Title: Arabidopsis thaliana MBK5.16 – Pyruvate kinase

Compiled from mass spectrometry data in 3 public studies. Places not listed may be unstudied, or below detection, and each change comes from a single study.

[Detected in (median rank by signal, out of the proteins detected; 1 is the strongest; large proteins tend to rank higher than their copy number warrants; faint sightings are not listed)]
* seed | no. 1600 of 7800 (1 study)
* whole plant | no. 3300 of 10000 (1 study)

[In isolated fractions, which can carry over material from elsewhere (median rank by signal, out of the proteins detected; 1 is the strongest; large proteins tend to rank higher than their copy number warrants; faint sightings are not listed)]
* seed, polysomes | no. 800 of 6400 (1 study)
* seed, monosomes | no. 1500 of 6300 (1 study)